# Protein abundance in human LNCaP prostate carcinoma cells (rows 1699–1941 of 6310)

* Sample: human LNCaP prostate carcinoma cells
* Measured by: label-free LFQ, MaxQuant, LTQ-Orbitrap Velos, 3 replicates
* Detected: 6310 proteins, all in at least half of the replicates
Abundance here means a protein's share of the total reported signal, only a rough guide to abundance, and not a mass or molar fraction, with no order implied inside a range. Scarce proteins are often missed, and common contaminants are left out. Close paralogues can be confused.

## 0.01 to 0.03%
* AASDHPPT L-aminoadipate-semialdehyde dehydrogenase-phosphopantetheinyl transferase
* AATF Protein AATF
* ACSL4 Long-chain-fatty-acid--CoA ligase 4
* ADPGK ADP-dependent glucokinase
* ADPRS ADP-ribosylhydrolase ARH3
* AGTRAP Type-1 angiotensin II receptor-associated protein
* AHCTF1 Protein ELYS
* AIP AH receptor-interacting protein
* AP1M2 AP-1 complex subunit mu-2
* APOO MICOS complex subunit MIC26
* APOOL MICOS complex subunit MIC27
* AR Androgen receptor
* ARHGAP8 Rho GTPase-activating protein 8
* ARMT1 Damage-control phosphatase ARMT1
* ATG3 Ubiquitin-like-conjugating enzyme ATG3
* ATP5F1D ATP synthase F(1) complex subunit delta, mitochondrial
* ATP5MJ ATP synthase F(0) complex subunit j, mitochondrial
* BCKDHB 2-oxoisovalerate dehydrogenase subunit beta, mitochondrial
* BTF3 Transcription factor BTF3
* CALD1 Caldesmon
* CDC42BPA Serine/threonine-protein kinase MRCK alpha
* CDK5 Cyclin-dependent kinase 5
* CELF1 CUGBP Elav-like family member 1
* CHCHD2/CHCHD2P9 Coiled-coil-helix-coiled-coil-helix domain-containing protein 2
* CHP1 Calcineurin B homologous protein 1
* CLCC1 Chloride channel CLIC-like protein 1
* CLTB Clathrin light chain B
* COA7 Cytochrome c oxidase assembly factor 7
* COL12A1 Collagen alpha-1(XII) chain
* COPE Coatomer subunit epsilon
* CPNE1 Copine-1
* CPSF1 Cleavage and polyadenylation specificity factor subunit 1
* CPSF3 Cleavage and polyadenylation specificity factor subunit 3
* CRELD2 Protein disulfide isomerase CRELD2
* CSNK1A1/CSNK1A1L Casein kinase I isoform alpha
* CTSH Pro-cathepsin H
* CUL1 Cullin-1
* DAG1 Dystroglycan 1
* DBR1 Lariat debranching enzyme
* DDX19A ATP-dependent RNA helicase DDX19A
* DDX47 Probable ATP-dependent RNA helicase DDX47
* DNAJB1 DnaJ homolog subfamily B member 1
* DNAJB12 DnaJ homolog subfamily B member 12
* DNPH1 5-hydroxymethyl-dUMP N-hydrolase
* DPYSL2 Dihydropyrimidinase-related protein 2
* DRG2 Developmentally-regulated GTP-binding protein 2
* DYNLT3 Dynein light chain Tctex-type 3
* EIF4G3 Eukaryotic translation initiation factor 4 gamma 3
* EMC7 Endoplasmic reticulum membrane protein complex subunit 7
* EPB41L5 Band 4.1-like protein 5
* ERAP1 Endoplasmic reticulum aminopeptidase 1
* ERBB2 Receptor tyrosine-protein kinase erbB-2
* ERG28 Ergosterol biosynthetic protein 28 homolog
* ERI3 ERI1 exoribonuclease 3
* EXOC4 Exocyst complex component 4
* FAM120C Constitutive coactivator of PPAR-gamma-like protein 2
* FAM3C Protein FAM3C
* FUCA2 Plasma alpha-L-fucosidase
* GALK1 Galactokinase
* GALNT1 Polypeptide N-acetylgalactosaminyltransferase 1
* GBA1 Lysosomal acid glucosylceramidase
* GDAP1 Ganglioside-induced differentiation-associated protein 1
* GEMIN5 Gem-associated protein 5
* GHITM Growth hormone-inducible transmembrane protein
* GLDC Glycine dehydrogenase (decarboxylating), mitochondrial
* GNAI1 Guanine nucleotide-binding protein G(i) subunit alpha-1
* GNPDA1 Glucosamine-6-phosphate deaminase 1
* GOSR1 Golgi SNAP receptor complex member 1
* GRSF1 G-rich sequence factor 1
* GSS Glutathione synthetase
* GTF2E2 Transcription initiation factor IIE subunit beta
* GTF2F1 General transcription factor IIF subunit 1
* GTF2H2C General transcription factor IIH subunit 2-like protein
* GYS1 Glycogen [starch] synthase, muscle
* H2AX Histone H2AX
* HDGFL2 Hepatoma-derived growth factor-related protein 2
* HMGCL Hydroxymethylglutaryl-CoA lyase, mitochondrial
* HNRNPLL Heterogeneous nuclear ribonucleoprotein L-like
* HOOK1 Protein Hook homolog 1
* HTATSF1 17S U2 SnRNP complex component HTATSF1
* ILKAP Integrin-linked kinase-associated serine/threonine phosphatase 2C
* ILVBL 2-hydroxyacyl-CoA lyase 2
* ISOC1 Isochorismatase domain-containing protein 1
* ITGB1 Integrin beta-1
* ITPR3 Inositol 1,4,5-trisphosphate-gated calcium channel ITPR3
* KDM1A Lysine-specific histone demethylase 1A
* KMT2B Histone-lysine N-methyltransferase 2B
* LAMB2 Laminin subunit beta-2
* LONP2 Lon protease homolog 2, peroxisomal
* LSS Lanosterol synthase
* LUC7L2/FMC1 Putative RNA-binding protein Luc7-like 2
* LYRM7 Complex III assembly factor LYRM7
* MAGEA4 Melanoma-associated antigen 4
* MAP1S Microtubule-associated protein 1S
* MCTS1 Malignant T-cell-amplified sequence 1
* MESD LRP chaperone MESD
* MICOS13 MICOS complex subunit MIC13
* MIX23 Protein MIX23
* MRPL1 Large ribosomal subunit protein uL1m
* MRPL11 Large ribosomal subunit protein uL11m
* MRPL21 Large ribosomal subunit protein bL21m
* MRPL53 Large ribosomal subunit protein mL53
* MRPL58 Large ribosomal subunit protein mL62
* MRPL9 Large ribosomal subunit protein bL9m
* MRPS24 Small ribosomal subunit protein uS3m
* MRPS33 Small ribosomal subunit protein mS33
* MTARC2 Mitochondrial amidoxime reducing component 2
* MTOR Serine/threonine-protein kinase mTOR
* MTPAP Poly(A) RNA polymerase, mitochondrial
* MTX2 Metaxin-2
* NASP Nuclear autoantigenic sperm protein
* NAXD ATP-dependent (S)-NAD(P)H-hydrate dehydratase
* NDUFA6 NADH dehydrogenase [ubiquinone] 1 alpha subcomplex subunit 6
* NDUFAB1 Acyl carrier protein, mitochondrial
* NDUFS5 NADH dehydrogenase [ubiquinone] iron-sulfur protein 5
* NELFB Negative elongation factor B
* NELFCD Negative elongation factor C/D
* NHERF1 Na(+)/H(+) exchange regulatory cofactor NHE-RF1
* NIBAN1 Protein Niban 1
* NOL6 Nucleolar protein 6
* NOL9 Polynucleotide 5'-hydroxyl-kinase NOL9
* NSUN5 28S rRNA (cytosine-C(5))-methyltransferase
* NUB1 NEDD8 ultimate buster 1
* NUDT8 Mitochondrial coenzyme A diphosphatase NUDT8
* NVL Nuclear valosin-containing protein-like
* OGA Protein O-GlcNAcase
* OGFOD1 Prolyl 3-hydroxylase OGFOD1
* OXSM 3-oxoacyl-[acyl-carrier-protein] synthase, mitochondrial
* PAIP1 Polyadenylate-binding protein-interacting protein 1
* PBDC1 Protein PBDC1
* PDCL3 Phosducin-like protein 3
* PDF Peptide deformylase, mitochondrial
* PDPK1/PDPK2P 3-phosphoinositide-dependent protein kinase 1
* PHKB Phosphorylase b kinase regulatory subunit beta
* PHYH Phytanoyl-CoA dioxygenase, peroxisomal
* PNPLA2 Patatin-like phospholipase domain-containing protein 2
* PPP1R7 Protein phosphatase 1 regulatory subunit 7
* PRKCI Protein kinase C iota type
* PRP4K Serine/threonine-protein kinase PRP4 homolog
* PRPF38A Pre-mRNA-splicing factor 38A
* PRPSAP2 Phosphoribosyl pyrophosphate synthase-associated protein 2
* PSMD5 26S proteasome non-ATPase regulatory subunit 5
* PTGR1 Prostaglandin reductase 1
* PTRH2 Peptidyl-tRNA hydrolase 2, mitochondrial
* QRICH1 Transcriptional regulator QRICH1
* RAB21 Ras-related protein Rab-21
* RAD21 Double-strand-break repair protein rad21 homolog
* RAP1B/RAP1BL Ras-related protein Rap-1b
* RBM10 RNA-binding protein 10
* RBM12B RNA-binding protein 12B
* RCC1L RCC1-like G exchanging factor-like protein
* RFC4 Replication factor C subunit 4
* RIDA 2-iminobutanoate/2-iminopropanoate deaminase
* RNH1 Ribonuclease inhibitor
* RNMT mRNA cap guanine-N(7) methyltransferase
* RPAP3 RNA polymerase II-associated protein 3
* RPL34 Large ribosomal subunit protein eL34
* RPP40 Ribonuclease P protein subunit p40
* RPS6KA5 Ribosomal protein S6 kinase alpha-5
* RSF1 Remodeling and spacing factor 1
* RTCA RNA 3'-terminal phosphate cyclase
* S100A11 Protein S100-A11
* SBDS Ribosome maturation protein SBDS
* SCAMP4 Secretory carrier-associated membrane protein 4
* SDR39U1 Epimerase family protein SDR39U1
* SDSL Serine dehydratase-like
* SEL1L Protein sel-1 homolog 1
* SEPTIN6 Septin-6
* SETD3 Actin-histidine N-methyltransferase
* SGPL1 Sphingosine-1-phosphate lyase 1
* SGTA Small glutamine-rich tetratricopeptide repeat-containing protein alpha
* SKIC3 Superkiller complex protein 3
* SLC25A10 Mitochondrial dicarboxylate carrier
* SLC27A2 Long-chain fatty acid transport protein 2
* SNRPF Small nuclear ribonucleoprotein F
* SNX1 Sorting nexin-1
* SNX6 Sorting nexin-6
* SPG7 Mitochondrial inner membrane m-AAA protease component paraplegin
* SPINT1 Kunitz-type protease inhibitor 1
* SRI Sorcin
* SRSF3 Serine/arginine-rich splicing factor 3
* SRSF5 Serine/arginine-rich splicing factor 5
* SRSF7 Serine/arginine-rich splicing factor 7
* STRN3 Striatin-3
* SULT1A1 Sulfotransferase 1A1
* SUPT6H Transcription elongation factor SPT6
* TANC1 Protein TANC1
* TATDN1 Deoxyribonuclease TATDN1
* TECR Very-long-chain enoyl-CoA reductase
* TMEM11 Transmembrane protein 11, mitochondrial
* TP53I11 Tumor protein p53-inducible protein 11
* TP53RK EKC/KEOPS complex subunit TP53RK
* TRMT5 tRNA (guanine(37)-N(1))-methyltransferase
* TSG101 Tumor susceptibility gene 101 protein
* TSTD1 Thiosulfate:glutathione sulfurtransferase
* TXLNA Alpha-taxilin
* TXNL4A Thioredoxin-like protein 4A
* UBA5 Ubiquitin-like modifier-activating enzyme 5
* UFM1 Ubiquitin-fold modifier 1
* UQCC2 Ubiquinol-cytochrome c reductase complex assembly factor 2
* UQCRB Cytochrome b-c1 complex subunit 7
* URB1 Nucleolar pre-ribosomal-associated protein 1
* UROD Uroporphyrinogen decarboxylase
* VAPA Vesicle-associated membrane protein-associated protein A
* XAB2 Pre-mRNA-splicing factor SYF1
* XPNPEP3 Xaa-Pro aminopeptidase 3
* ZNF638 Zinc finger protein 638

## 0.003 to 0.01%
* ALKBH5 RNA demethylase ALKBH5
* AMPD2 AMP deaminase 2
* ATP5PF ATP synthase peripheral stalk subunit F6, mitochondrial
* BCS1L Mitochondrial chaperone BCS1
* CHERP Calcium homeostasis endoplasmic reticulum protein
* CLPB Mitochondrial disaggregase
* DIMT1 Dimethyladenosine transferase
* GCAT 2-amino-3-ketobutyrate coenzyme A ligase, mitochondrial
* GTPBP1 GTP-binding protein 1
* HMBS Porphobilinogen deaminase
* MANBA Beta-mannosidase
* MOB1A MOB kinase activator 1A
* MORF4L1 Mortality factor 4-like protein 1
* NAPG Gamma-soluble NSF attachment protein
* NDUFA3 NADH dehydrogenase [ubiquinone] 1 alpha subcomplex subunit 3
* NDUFB3 NADH dehydrogenase [ubiquinone] 1 beta subcomplex subunit 3
* NEK9 Serine/threonine-protein kinase Nek9
* NUDCD1 NudC domain-containing protein 1
* OGT UDP-N-acetylglucosamine--peptide N-acetylglucosaminyltransferase 110 kDa subunit
* PDS5A Sister chromatid cohesion protein PDS5 homolog A
* PRRC1 Protein PRRC1
* PSMB6 Proteasome subunit beta type-6
* PSMD7 26S proteasome non-ATPase regulatory subunit 7
* RAB7A Ras-related protein Rab-7a
* RBM27 RNA-binding protein 27
* SHTN1 Shootin-1
* SMPD4 Sphingomyelin phosphodiesterase 4
* SNRPA U1 small nuclear ribonucleoprotein A
* SNX5 Sorting nexin-5
* THOC5 THO complex subunit 5
* TIAL1 Nucleolysin TIAR
* TP53BP1 TP53-binding protein 1
* UBXN7 UBX domain-containing protein 7
* VAT1 Synaptic vesicle membrane protein VAT-1 homolog
* VPS4B Vacuolar protein sorting-associated protein 4B
* WASHC4 WASH complex subunit 4